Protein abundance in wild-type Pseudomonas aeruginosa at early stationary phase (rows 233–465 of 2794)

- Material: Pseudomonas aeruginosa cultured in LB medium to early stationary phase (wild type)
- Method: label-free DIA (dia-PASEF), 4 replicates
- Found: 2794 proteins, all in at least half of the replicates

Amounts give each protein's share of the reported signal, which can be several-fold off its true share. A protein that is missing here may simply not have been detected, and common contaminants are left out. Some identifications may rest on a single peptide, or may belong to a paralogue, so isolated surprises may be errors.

gene	protein	amount (%)
gcdH	glutaryl-CoA dehydrogenase (ETF)	0.094
nrdJa	Vitamin B12-dependent ribonucleotide reductase	0.093
algP	Transcriptional regulatory protein AlgP	0.093
rplY	Large ribosomal subunit protein bL25	0.093
PA1053	Glycine zipper 2TM domain-containing protein	0.092
PA3356	GS catalytic domain-containing protein	0.092
PA5190	Probable nitroreductase	0.092
PA1127	Probable oxidoreductase	0.091
fimL	Scaffold protein FimL	0.09
hmgA	Homogentisate 1,2-dioxygenase	0.09
PA3017	Universal stress protein	0.09
hisG	ATP phosphoribosyltransferase	0.089
phzS	5-methylphenazine-1-carboxylate 1-monooxygenase	0.088
leuS	Leucine--tRNA ligase	0.088
rplI	Large ribosomal subunit protein bL9	0.088
gmd	GDP-mannose 4,6-dehydratase	0.087
thrS	Threonine--tRNA ligase	0.087
nuoB	NADH-quinone oxidoreductase subunit B	0.087
purE	N5-carboxyaminoimidazole ribonucleotide mutase	0.087
thrH	Phosphoserine phosphatase ThrH	0.087
rpmI	Large ribosomal subunit protein bL35	0.085
pyrC'	Dihydroorotase-like protein	0.085
kdsA	2-dehydro-3-deoxyphosphooctonate aldolase	0.085
trkA	Trk system potassium uptake protein TrkA	0.085
PA0794	aconitate hydratase	0.085
PA4131	Probable iron-sulfur protein	0.085
purA	Adenylosuccinate synthetase	0.084
ihfB	Integration host factor subunit beta	0.084
dapA	4-hydroxy-tetrahydrodipicolinate synthase	0.084
fabB	3-oxoacyl-[acyl-carrier-protein] synthase 1	0.083
lpxC	UDP-3-O-acyl-N-acetylglucosamine deacetylase	0.083
purH	Bifunctional purine biosynthesis protein PurH	0.083
infB	Translation initiation factor IF-2	0.082
PA4699	Uncharacterized protein	0.082
rpsF	Small ribosomal subunit protein bS6	0.082
ambE	AMB antimetabolite synthetase AmbE	0.081
prpC	Citrate synthase	0.081
ppk	Polyphosphate kinase	0.081
PA4441	Z-ring associated protein G	0.081
PA0400	Probable cystathionine gamma-lyase	0.081
glnA	Glutamine synthetase	0.08
mtnA	Methylthioribose-1-phosphate isomerase	0.08
PA4772	D-lactate dehydrogenase (cytochrome)	0.08
mexA	Multidrug resistance protein MexA	0.08
etfA	Electron transfer flavoprotein subunit alpha	0.08
zipA	Cell division protein ZipA	0.08
pcnB	Poly(A) polymerase I	0.08
grpE	Protein GrpE	0.079
msrA	Peptide methionine sulfoxide reductase MsrA	0.079
clpB	Chaperone protein ClpB	0.079
eno	Enolase	0.078
purL	Phosphoribosylformylglycinamidine synthase	0.078
PA5521	Probable short-chain dehydrogenase	0.078
PA3614	MBL fold metallo-hydrolase	0.078
gap	Glyceraldehyde-3-phosphate dehydrogenase	0.078
rpsQ	Small ribosomal subunit protein uS17	0.077
PA4500	Dipeptide-binding protein	0.077
PA0269	Carboxymuconolactone decarboxylase-like domain-containing protein	0.076
argA	Amino-acid acetyltransferase	0.076
ansB	Glutaminase-asparaginase	0.075
PA3496	Leucyl-tRNA synthetase	0.075
fabY	Beta-ketoacyl-[acyl-carrier-protein] synthase FabY	0.075
recA	Protein RecA	0.074
PA4022	Probable aldehyde dehydrogenase	0.074
prc	Periplasmic tail-specific protease	0.074
lldD	L-lactate dehydrogenase	0.074
liuB	Methylcrotonyl-CoA carboxylase, beta-subunit	0.074
PA4328	UspA domain-containing protein	0.074
hflC	Protein HflC	0.074
hslU	ATP-dependent protease ATPase subunit HslU	0.073
lon	Lon protease	0.073
osmE	Osmotically inducible lipoprotein OsmE	0.073
ihfA	Integration host factor subunit alpha	0.073
hflK	Protein HflK	0.072
PA4778	Uncharacterized HTH-type transcriptional regulator PA4778	0.072
PA3891	Probable ATP-binding component of ABC transporter	0.072
PA5258	Heme biosynthesis operon protein HemX	0.072
PA5303	RidA family protein	0.072
bauC	Malonate-semialdehyde dehydrogenase	0.072
PA0506	Probable acyl-CoA dehydrogenase	0.072
dadX	Alanine racemase, catabolic	0.071
PA3042	Uncharacterized protein	0.07
fpr	Ferredoxin--NADP reductase	0.07
PA0011	Probable 2-OH-lauroyltransferase	0.069
PA4465	Nucleotide-binding protein PA4465	0.069
rhlE	ATP-dependent RNA helicase RhlE	0.069
davD	Glutarate-semialdehyde dehydrogenase	0.069
oprM	Outer membrane protein OprM	0.069
PA1324	Carboxypeptidase regulatory-like domain-containing protein	0.069
PA4463	Ribosome hibernation promoting factor	0.069
pheS	Phenylalanine--tRNA ligase alpha subunit	0.069
PA5343	NAD-dependent epimerase/dehydratase domain-containing protein	0.068
adhA	alcohol dehydrogenase	0.068
glpK2	Glycerol kinase 2	0.068
PA0788	peptidoglycan glycosyltransferase	0.068
bkdA1	2-oxoisovalerate dehydrogenase subunit alpha	0.068
thyA	Thymidylate synthase	0.068
trxB1	Thioredoxin reductase	0.068
PA1837	DUF934 domain-containing protein	0.068
nirF	Protein NirF	0.068
accD	Acetyl-coenzyme A carboxylase carboxyl transferase subunit beta	0.067
aer	Methyl-accepting chemotaxis protein Aer	0.066
ccpA	Cytochrome c551 peroxidase	0.066
PA3327	Probable non-ribosomal peptide synthetase	0.066
hemL	Glutamate-1-semialdehyde 2,1-aminomutase	0.066
hemN	Oxygen-independent coproporphyrinogen III oxidase	0.066
ppx	Exopolyphosphatase	0.065
PA3286	Beta-ketodecanoyl-[acyl-carrier-protein] synthase	0.065
murC	UDP-N-acetylmuramate--L-alanine ligase	0.065
rlmB	23S rRNA (guanosine-2'-O-)-methyltransferase RlmB	0.065
chiC	chitinase	0.064
PA5313	Probable pyridoxal-dependent aminotransferase	0.064
cheY	Chemotaxis protein CheY	0.064
fabZ	3-hydroxyacyl-[acyl-carrier-protein] dehydratase FabZ	0.064
asd	Aspartate-semialdehyde dehydrogenase	0.064
norC	Nitric oxide reductase subunit C	0.064
lpdV	Dihydrolipoyl dehydrogenase	0.064
atpB	ATP synthase subunit a	0.064
hisS	Histidine--tRNA ligase	0.064
PA3213	Mce/MlaD domain-containing protein	0.064
PA5006	Serine/threonine protein kinase	0.064
ssb	Single-stranded DNA-binding protein	0.063
groES	Co-chaperonin GroES	0.063
alkT	Rubredoxin-NAD(+) reductase	0.063
cycB	Cytochrome c5	0.063
pheA	Bifunctional chorismate mutase/prephenate dehydratase	0.063
adk	Adenylate kinase	0.063
PA4645	Probable purine/pyrimidine phosphoribosyl transferase	0.063
amgR	DNA-binding dual transcriptional regulator OmpR	0.062
topA	DNA topoisomerase 1	0.062
PA5076	Probable binding protein component of ABC transporter	0.062
ahpC	Alkyl hydroperoxide reductase C	0.062
PA2407	Probable adhesion protein	0.062
PA4456	Probable ATP-binding component of ABC transporter	0.061
atpC	ATP synthase epsilon chain	0.061
PA1288	Probable outer membrane protein	0.061
pckA	Phosphoenolpyruvate carboxykinase (ATP)	0.061
prlC	oligopeptidase A	0.061
dapB	4-hydroxy-tetrahydrodipicolinate reductase	0.06
secA	Protein translocase subunit SecA	0.06
phzG1	Probable pyridoxamine 5'-phosphate oxidase	0.06
PA2323	Probable glyceraldehyde-3-phosphate dehydrogenase	0.06
rdgC	Recombination-associated protein RdgC	0.06
PA1137	Probable oxidoreductase	0.059
PA5438	Probable transcriptional regulator	0.059
PA1623	Glutathione S-transferase	0.059
dctD	C4-dicarboxylate transport transcriptional regulatory protein DctD	0.059
PA4362	Saccharopine dehydrogenase NADP binding domain-containing protein	0.059
metZ	O-succinylhomoserine sulfhydrylase	0.058
betB	NAD/NADP-dependent betaine aldehyde dehydrogenase	0.058
PA1656	ImpA N-terminal domain-containing protein	0.057
ppiD	Periplasmic chaperone PpiD	0.057
gcvP1	Glycine dehydrogenase (decarboxylating) 1	0.057
accC	Biotin carboxylase	0.057
dnaX	DNA polymerase III subunit gamma/tau	0.057
hemB	Delta-aminolevulinic acid dehydratase	0.057
PA1828	Probable short-chain dehydrogenase	0.057
PA1830	SCP2 domain-containing protein	0.057
rplL	Large ribosomal subunit protein bL12	0.057
ispG	4-hydroxy-3-methylbut-2-en-1-yl diphosphate synthase (flavodoxin)	0.057
PA2634	Isocitrate lyase	0.056
cysS	Cysteine--tRNA ligase	0.056
secB	Protein-export protein SecB	0.056
der	GTPase Der	0.056
rsmH	Ribosomal RNA small subunit methyltransferase H	0.056
miaB	tRNA-2-methylthio-N(6)-dimethylallyladenosine synthase	0.056
PA1293	Strictosidine synthase conserved region domain-containing protein	0.056
ileS	Isoleucine--tRNA ligase	0.056
rsaL	Regulatory protein RsaL	0.055
rnr	Ribonuclease R	0.055
rho	Transcription termination factor Rho	0.055
cysNC	Bifunctional enzyme CysN/CysC	0.055
rpsS	Small ribosomal subunit protein uS19	0.055
PA3004	S-methyl-5'-thioinosine phosphorylase	0.054
mcpN	Methyl-accepting chemotaxis protein McpN	0.054
nagZ	Beta-hexosaminidase	0.054
PA5312	Probable aldehyde dehydrogenase	0.054
rpe	Ribulose-phosphate 3-epimerase	0.054
PA4388	DUF2470 domain-containing protein	0.054
PA4686	Chromosome partitioning protein ParA	0.053
nirS	Nitrite reductase	0.053
PA2871	Acyl-CoA thioesterase II	0.053
PA4502	Probable binding protein component of ABC transporter	0.053
PA3615	AMP nucleosidase	0.053
PA3190	Probable binding protein component of ABC sugar transporter	0.053
lysC	Aspartokinase	0.053
ffh	Signal recognition particle protein	0.053
mucD	Probable periplasmic serine endoprotease DegP-like	0.052
PA3225	Probable transcriptional regulator	0.052
pepN	Aminopeptidase N	0.052
PA4715	Probable aminotransferase	0.052
bauA	Beta-alanine--pyruvate aminotransferase	0.052
mreB	Cell shape-determining protein MreB	0.052
nuoC	NADH-quinone oxidoreductase subunit C/D	0.052
folC	tetrahydrofolate synthase	0.052
uvrA	UvrABC system protein A	0.052
PA3628	S-formylglutathione hydrolase	0.052
algW	Probable periplasmic serine endoprotease DegP-like	0.052
def	Peptide deformylase	0.051
clpA	ATP-binding protease component ClpA	0.051
PA1047	Probable esterase	0.051
PA3317	Outer membrane lipoprotein	0.051
surA	Chaperone SurA	0.051
rpsO	Small ribosomal subunit protein uS15	0.051
PA1913	Uncharacterized protein	0.051
algU	RNA polymerase sigma-H factor	0.051
PA5134	Probable carboxyl-terminal protease	0.051
PA0469	Protein phosphatase 2C domain-containing protein	0.05
napA	Periplasmic nitrate reductase	0.05
gcvT	Aminomethyltransferase	0.05
PA1464	Probable purine-binding chemotaxis protein	0.05
PA5080	Proline iminopeptidase	0.05
lptD	LPS-assembly protein LptD	0.05
panC	Pantothenate synthetase	0.05
PA5257	HemY N-terminal domain-containing protein	0.05
PA3329	Phthiocerol/phthiodiolone dimycocerosyl transferase	0.05
roxR	RoxR	0.05
parE	DNA topoisomerase 4 subunit B	0.049
dapD	2,3,4,5-tetrahydropyridine-2,6-dicarboxylate N-succinyltransferase	0.049
relA	GTP pyrophosphokinase	0.049
clpV1	AAA+ ATPase ClpV1	0.049
dnaE	DNA polymerase III subunit alpha	0.049
PA5507	Isochorismatase-like domain-containing protein	0.049
PA1654	Probable aminotransferase	0.049
fdnG	Formate dehydrogenase-O, major subunit	0.049
PA0446	CoA transferase	0.049
PA1772	Putative 4-hydroxy-4-methyl-2-oxoglutarate aldolase	0.048
PA0295	Probable periplasmic polyamine binding protein	0.048
purB	Adenylosuccinate lyase	0.048
aguA	Agmatine deiminase	0.048
ribA	GTP cyclohydrolase-2	0.048
PA2815	Acyl-coenzyme A dehydrogenase	0.048
PA0789	Probable amino acid permease	0.048